HK3 Hexokinase 3 in Sus scrofa

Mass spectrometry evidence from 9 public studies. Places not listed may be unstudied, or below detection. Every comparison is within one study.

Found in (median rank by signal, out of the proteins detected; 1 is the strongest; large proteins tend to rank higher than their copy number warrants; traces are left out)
airway leukocytes — #180 of 2400 (1 study)
peripheral blood mononuclear cells — #480 of 2800 (1 study)
lung — #970 of 6100 (1 study)
lung lower lobe — #820 of 3200 (1 study)
lung upper lobe — #790 of 2900 (1 study)
lung — #1100 of 4600 (1 study)
stomach pylorus — #1300 of 3000 (1 study)
jejunum — #1900 of 3500 (1 study)
duodenum — #2400 of 3500 (1 study)
pancreatic ductal organoids — #5500 of 8300 (1 study)

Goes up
abdominal sepsis with early APRV vs sham laparotomy — blood plasma of female Yorkshire pigs depleted of abundant proteins, 36 h into the experiment — 3× (n=4)
PEDV infection vs uninfected control — jejunum of 7-day-old piglets — quantified only in PEDV (n=7)